## Homo sapiens Thrombospondin-3 (THBS3) [P49746]

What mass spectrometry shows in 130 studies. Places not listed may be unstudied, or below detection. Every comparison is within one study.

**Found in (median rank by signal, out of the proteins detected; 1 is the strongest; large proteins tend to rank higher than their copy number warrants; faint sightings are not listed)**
  inner annulus fibrosus — rank 98 of 970 (1 study)
  NP/inner annulus fibrosus — rank 120 of 990 (1 study)
  iPSC-derived midbrain progenitor cells — rank 340 of 6700 (1 study)
  outer annulus fibrosus — rank 170 of 1500 (1 study)
  nucleus pulposus — rank 130 of 830 (1 study)
  articular cartilage — rank 320 of 3800 (2 studies, 170 to 460)
  aortic valve — rank 570 of 3800 (1 study)
  femoral artery — rank 580 of 3600 (1 study)
  OVSAHO cells — rank 1000 of 5000 (1 study)
  mitral valve — rank 920 of 3000 (1 study)
  synovial membrane — rank 1500 of 7000 (1 study)
  amniotic fluid — rank 740 of 1700 (2 studies, 580 to 890)
  astrocytes — rank 1300 of 5600 (1 study)
  astrocytes (Homo sapiens with Human immunodeficiency virus 1 with Severe acute respiratory syndrome coronavirus 2) — rank 1400 of 5600 (1 study)
  astrocytes (Homo sapiens with Severe acute respiratory syndrome coronavirus 2) — rank 1500 of 5600 (1 study)
  OV231 cells — rank 1800 of 7200 (1 study)
  sonicate fluid — rank 1200 of 2700 (1 study)
  pleura — rank 1700 of 5500 (1 study)
  muscle-tendon tissue — rank 1300 of 3000 (1 study)
  RD cells — rank 2100 of 7700 (2 studies, 1600 to 2600)
  heart — rank 1100 of 2000 (1 study)
  carotid artery — rank 1100 of 2200 (1 study)
  Merkel cell carcinoma xenograft tumor (Homo sapiens with Mus musculus) — rank 2500 of 11000 (1 study)
  KURAMOCHI cells — rank 1800 of 5100 (1 study)
  carotid atherosclerotic plaque — rank 1800 of 4400 (1 study)
  CD4+CCR6+ T cells — rank 2000 of 5000 (1 study)
  pancreatic tumor — rank 2700 of 8200 (2 studies, 2600 to 2800)
  lentoid bodies — rank 2900 of 8700 (1 study)
  NB1 cells — rank 2800 of 8300 (2 studies, 2200 to 3500)
  thoracic aorta — rank 2600 of 6800 (1 study)
  A2780 cells — rank 2800 of 7300 (3 studies, 1900 to 4100)
  skin — rank 2200 of 4300 (4 studies, 880 to 3300)
  NIH:OVCAR-3 cells — rank 2400 of 4900 (1 study)
  COR-L24 cells — rank 3200 of 8500 (1 study)
  left atrium — rank 2500 of 5300 (1 study)
  breast tumor — rank 2900 of 6700 (1 study)
  midbrain organoids — rank 2800 of 6300 (1 study)
  cerebral organoids — rank 3300 of 7800 (1 study)
  lung — rank 3500 of 8300 (2 studies, 2400 to 4500)
  breast — rank 2500 of 4200 (4 studies, 790 to 4000)
  iPSC-derived astrocytes — rank 3200 of 6800 (3 studies, 2700 to 4200)
  NCI-H2030 cells — rank 3200 of 6200 (1 study)
  coronary artery smooth muscle cells — rank 2600 of 4000 (1 study)
  ovarian tumor — rank 3700 of 8100 (2 studies, 1900 to 5500)
  cancer cell lines — rank 3600 of 7300 (1 study)
  MD55A3 cells — rank 3700 of 7700 (1 study)
  right atrium — rank 3100 of 5200 (2 studies, 3000 to 3100)
  foreskin fibroblasts — rank 4000 of 9000 (1 study)
  iPSC-derived cardiomyocytes — rank 3400 of 6400 (2 studies, 3000 to 3800)
  valve interstitial cells — rank 3800 of 7600 (1 study)
  pancreatic neuroendocrine neoplasm — rank 3700 of 7000 (1 study)
  induced neurons — rank 4000 of 7800 (2 studies, 2600 to 5400)
  BT-549 cells — rank 3800 of 7000 (3 studies, 2000 to 4000)
  MIA PaCa-2 cells — rank 3800 of 7000 (1 study)
  choroid plexus organoids — rank 3700 of 6300 (1 study)
  melanoma — rank 4100 of 7300 (1 study)
  TT cells — rank 4400 of 8100 (1 study)
  proximal tubular epithelial cells — rank 3900 of 6400 (1 study)
  MRC-5 cells — rank 3800 of 5900 (1 study)
  kidney tubular epithelial cells — rank 4800 of 9200 (1 study)
  HFFF2 cells — rank 4200 of 6700 (1 study)
  MRC-5 cells (Homo sapiens with Simian adenovirus Y25 with Severe acute respiratory syndrome coronavirus 2) — rank 4000 of 5900 (1 study)
  tumor — rank 4200 of 6200 (1 study)
  iPSC-derived endothelial cells — rank 4400 of 6700 (1 study)
  PANC-1 cells — rank 4700 of 7800 (1 study)
  SW620 cells — rank 4600 of 7200 (1 study)
  osteoblasts — rank 4600 of 7100 (1 study)
  OVCAR-3 cells — rank 5200 of 8700 (2 studies, 4600 to 5900)
  head and neck squamous cell carcinoma tumor — rank 5500 of 9200 (1 study)
  giant cell tumor of bone cells — rank 4800 of 7000 (1 study)
  mesangial cells — rank 4800 of 6800 (1 study)
  colorectal tumor — rank 5800 of 10000 (1 study)
  retinal pigment epithelium — rank 4900 of 7100 (1 study)
  glioblastoma cells — rank 5500 of 8700 (2 studies, 4200 to 6700)
  HT-1080 cells — rank 5700 of 8900 (1 study)
  embryoid bodies — rank 6000 of 9000 (1 study)
  iPSC-derived dopaminergic neurons — rank 6100 of 8800 (1 study)

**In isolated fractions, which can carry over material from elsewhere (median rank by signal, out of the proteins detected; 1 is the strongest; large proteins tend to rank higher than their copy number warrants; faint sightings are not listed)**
  HCT116 cells, extracellular vesicles — rank 64 of 630 (1 study)
  breast fibroblasts, extracellular vesicles — rank 89 of 1100 (1 study)
  H522 cells, culture medium — rank 110 of 1300 (1 study)
  iPSC-derived astrocytes, culture medium — rank 240 of 3100 (1 study)
  bone marrow mesenchymal stromal cells, culture medium — rank 200 of 1900 (1 study)
  mesenchymal stromal cells, extracellular vesicles — rank 240 of 2200 (1 study)
  H1975 cells, culture medium — rank 190 of 1200 (1 study)
  PANC-1 cells, culture medium — rank 240 of 1600 (1 study)
  MDA-MB-231 cells, exosomes — rank 140 of 530 (1 study)
  stem cells from human exfoliated deciduous teeth, culture medium — rank 300 of 2100 (1 study)
  cerebral organoids, extracellular vesicles — rank 250 of 1300 (1 study)
  NB-19 cells, culture medium — rank 210 of 750 (1 study)
  brain microvascular endothelial cells, extracellular vesicles — rank 310 of 1500 (1 study)
  HUVEC, culture medium — rank 480 of 3100 (1 study)
  dental pulp stem cells, culture medium — rank 440 of 2300 (1 study)
  ASC52telo cells, extracellular vesicles — rank 600 of 3700 (1 study)
  cancer-associated fibroblasts, culture medium — rank 820 of 4100 (1 study)
  lung cancer cell lines, culture medium — rank 880 of 4100 (1 study)
  colorectal cancer cell lines, culture medium — rank 1100 of 4100 (1 study)

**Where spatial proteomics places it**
  nucleus — NCI-H727 cells

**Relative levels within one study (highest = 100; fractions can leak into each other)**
  soft tissue cancer cell lines 100, pleura cancer cell lines 21, central nervous system cancer cell lines 19, autonomic ganglia cancer cell lines 13, down to esophagus cancer cell lines 4
  HCC1143 cells 100, MDA-MB-157 cells 81, HCC38 cells 78, HCC1419 cells 61, down to MCF7 cells 49
  SUM185PE cells 100, BT-549 cells 40, HCC2157 cells 21, HCC1599 cells 19, down to MDA-MB-453 cells 13
  foreskin fibroblasts 100, embryoid bodies 39, embryonic stem cells 19
  COR-L24 cells 100, TT cells 43
  NCI-H2030 cells 100, NCI-H1975 cells 22
  cancer-associated fibroblasts culture medium 100, lung cancer cell lines culture medium 90, colorectal cancer cell lines culture medium 78, pancreatic cancer cell lines culture medium 47
  NCI-H1975 cells culture medium 100, NCI-H23 cells culture medium 44, NCI-H1437 cells culture medium 9
  OVSAHO cells 100, KURAMOCHI cells 52, A2780 cells 45, NIH:OVCAR-3 cells 34, down to JHOC-5 cells 23

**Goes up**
  6 Gy irradiation (48 h) vs untreated, in PBRM1 knockout cells — human 1BR3-hTERT immortalized fibroblasts — 2.7x (n=2)
  BT-549 triple-negative breast cancer cells vs non-tumorigenic MCF-10A cells — human BT-549 breast cancer cells vs human MCF-10A breast epithelial cells — 13x (n=9)
  embryoid bodies vs iPSCs — embryoid bodies differentiated from human hi12 iPSCs vs human hi12 induced pluripotent stem cells — 1.7x (n=3)
  embryoid body differentiation vs undifferentiated stem cells — embryoid bodies differentiated from human H9 embryonic stem cells vs human H9 embryonic stem cells — 2x (n=3)
  embryoid body differentiation vs undifferentiated stem cells — embryoid bodies differentiated from human HS980 embryonic stem cells vs human HS980 embryonic stem cells — 1.7x (n=3)
  differentiated glioma cells vs glioma stem-like cells — conditioned medium of patient-derived human glioblastoma cell lines MGG4, MGG6 and MGG8 — 190x (n=3)
  non-peripartum cardiomyopathy vs healthy donors — left ventricular myocardium of adult women — 2.3x (n=4)
  elesclomol with CuCl2 vs vehicle (DMSO) — human HT-1080 fibrosarcoma cells — 1.6x (n=3)
  RSL3 vs vehicle (DMSO) — human HT-1080 fibrosarcoma cells — 1.4x (n=3)
  day 1 vs day 0 of neuronal differentiation — H9 human embryonic stem cells differentiating into induced neurons by NGN2 induction — 1.5x (n=2)
  day 2 vs day 0 of neuronal differentiation — H9 human embryonic stem cells differentiating into induced neurons by NGN2 induction — 2.8x (n=2)
  day 4 vs day 0 of neuronal differentiation — H9 human embryonic stem cells differentiating into induced neurons by NGN2 induction — 4.6x (n=2)
  day 6 vs day 0 of neuronal differentiation — H9 human embryonic stem cells differentiating into induced neurons by NGN2 induction — 11x (n=2); this study has 4 more such comparisons
  ATG12 knockout vs wild type — human H9 embryonic stem cell-derived induced neurons at day 20 of differentiation — 1.4x (n=4)
  day 7 of neuronal induction vs undifferentiated iPSCs — human iPSC-derived cells carrying doxycycline-inducible NGN2, cultured feeder-free — quantified only in Day 7 neurons (n=3)
  day 14 of neuronal induction vs undifferentiated iPSCs — human iPSC-derived cells carrying doxycycline-inducible NGN2, cultured feeder-free — quantified only in Day 14 neurons (n=3)
  aneurysm tissue without thrombus vs control aorta — infrarenal abdominal aorta tissue from human adults — 2.4x (n=5)
  iPSC-derived endothelial cells (day 21) vs undifferentiated iPSCs — human iPSC-derived endothelial cells vs human induced pluripotent stem cells — quantified only in iEC (n=3)
  day 17 of differentiation vs day 0 — human induced pluripotent stem cells differentiated into keratinocytes in culture — 3.8x (n=5)
  day 3 of neuronal differentiation vs undifferentiated iPSCs — human KOLF2.1J iPSCs differentiated into neurons in culture — 82x (n=5)
  day 7 of neuronal differentiation vs undifferentiated iPSCs — human KOLF2.1J iPSCs differentiated into neurons in culture — 67x (n=5)
  day 10 of neuronal differentiation vs undifferentiated iPSCs — human KOLF2.1J iPSCs differentiated into neurons in culture — 28x (n=5)
  day 14 of neuronal differentiation vs undifferentiated iPSCs — human KOLF2.1J iPSCs differentiated into neurons in culture — 24x (n=5); this study has 2 more such comparisons
  day 5 vs day 0 of doxycycline-induced NGN3 differentiation — human NGN3-inducible iPSC-derived neurons (NGN3m line) differentiated in culture — quantified only in Day 5 (n=3)
  day 5 vs day 3 of doxycycline-induced NGN3 differentiation — human NGN3-inducible iPSC-derived neurons (NGN3m line) differentiated in culture — 2.1x (n=3)
  day 15 of differentiation vs day 0, wild type — human LUHMES cells differentiated towards neurons in culture — quantified only in WT day 15 (n=3)
  WEHI-092 (10 µM, 24 h) vs DMSO — human MiaPaCa-2 pancreatic cancer cells — 2.7x (n=5)
  BCL2 inhibitor (72 h) vs DMSO — human high-grade serous ovarian cancer cells — 1.7x (n=3)
  sotorasib (3 days) vs DMSO — human pancreatic ductal adenocarcinoma cells — 2.2x (n=3)
  sotorasib (5 days) vs DMSO — human pancreatic ductal adenocarcinoma cells — 1.9x (n=3)
  FT671 vs DMSO, undifferentiated — human SH-SY5Y neuroblastoma cells — 210x (n=3)
  2 days after wounding vs 1 day after wounding — full-thickness skin biopsies from leg wounds of healthy older adults — 1.5x (n=14)

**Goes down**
  HSL siRNA knockdown vs control GFP siRNA — conditioned medium of human adipocytes differentiated in culture from adipose-derived stem cells — 2.7x (n=8)
  about 31-33 weeks vs about 20 weeks of gestation — albumin-depleted amniotic fluid from pregnant women — 1.5x (n=7)
  term vs second trimester gestation — extracellular vesicles isolated from human amniotic fluid — 3.9x (n=6)
  CHIR99021 vs untreated — concentrated conditioned medium of human bone marrow-derived multipotent stromal cells cultured in serum-free medium — 1.6x (n=4)
  CHIR99021 plus IFN-gamma vs untreated — concentrated conditioned medium of human bone marrow-derived multipotent stromal cells cultured in serum-free medium — 1.7x (n=4)
  STIL vs FOXJ1-negative epithelium — laser-microdissected epithelial cells from human fallopian tube lesions and high-grade serous carcinoma — 3.2x (n=8)
  narciclasine (24 h) vs DMSO — human HMC3 microglial cells — 2.3x (n=3)
  Torin2 (24 h) vs DMSO — human HMC3 microglial cells — 1.8x (n=3)
  replicative senescent vs proliferative — NP-40-insoluble fraction of human IMR90 lung fibroblasts — 1.6x (n=4)
  replicative senescent vs proliferative, both ATP-supplemented — NP-40-insoluble fraction of human IMR90 lung fibroblasts — 2x (n=4)
  replicative senescent vs proliferative — NP-40-soluble fraction of human IMR90 lung fibroblasts — 2x (n=4)
  replicative senescent vs proliferative, both ATP-supplemented — NP-40-soluble fraction of human IMR90 lung fibroblasts — 1.7x (n=4)
  Inflachromene (5 days) vs untreated — proliferative early-passage human IMR90 lung fibroblasts — 1.8x (n=3)
  DMAG-17 (3 days) vs untreated — proliferative early-passage human IMR90 lung fibroblasts — 1.5x (n=3)
  replicative senescent vs proliferative cells — human IMR90 lung fibroblasts — 1.6x (n=4)
  iPSC 201B7 vs parental dermal fibroblasts — human induced pluripotent stem cells 201B7 vs human dermal fibroblasts HDF1388 in culture — quantified only in Fibroblasts (n=3)
  palbociclib (7 days) vs DMSO — serum-free culture medium of human MDA-MB-231 breast cancer cells — 1.5x (n=3)
  ALKAL2 with lorlatinib vs ALKAL2 alone, 24 h — human NB1 neuroblastoma cells — 1.4x (n=2)
  RMC-7977 (168 h) vs DMSO — human PANC-1 pancreatic cancer cells — 2.3x (n=3)
  STAU1 knockdown vs control — human RD embryonal rhabdomyosarcoma cells — 2.4x (n=3)
  12 h after enzymatic dissociation vs undissociated monolayer — human induced pluripotent stem cell-derived retinal pigment epithelium monolayers — 1.4x (n=3)
  enlarged cells vs contact-inhibited cells, both in palbociclib for 6 days — human RPE1 cells arrested in G1 with palbociclib — 1.3x (n=3)
  periprosthetic joint infection vs non-infectious arthroplasty failure — sonicate fluid from arthroplasty components removed at revision surgery from people — 2x (n=24)

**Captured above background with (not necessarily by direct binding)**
  HA-EDEM2 pull-down vs empty vector pull-down — anti-HA pull-downs from human A375 melanoma cells — 11x (n=3)

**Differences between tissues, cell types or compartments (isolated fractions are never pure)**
  CAF secretome vs colorectal cancer cell secretome — Homo sapiens culture medium — 1.4x higher (n=9)
  P3 vs P2 subpopulation — small extracellular vesicles from human cardiac progenitor cell cultures, SEC-separated — 2.1x higher (n=4)
  foreskin fibroblasts vs H9 embryonic stem cells — Homo sapiens — 5.2x higher (n=3)
  KURAMOCHI vs OVSAHO cells — Homo sapiens — 1.8x lower (n=6)
  subacromial bursa vs supraspinatus tendon — Homo sapiens — 3.8x lower (n=7)